TG 18:2_40:2

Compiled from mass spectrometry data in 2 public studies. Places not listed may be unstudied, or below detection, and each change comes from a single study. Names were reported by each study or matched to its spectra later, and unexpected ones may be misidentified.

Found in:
• liver (Mus musculus): 1 study
• liver tumor (Mus musculus): 1 study

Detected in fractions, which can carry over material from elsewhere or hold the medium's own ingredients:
• SH-SY5Y cells, endolysosomes (Homo sapiens): 1 study

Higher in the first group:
• liver of adult male C57BL/6N mice; high fat diet vs control diet, both PBS injected: 5.2x (n=4)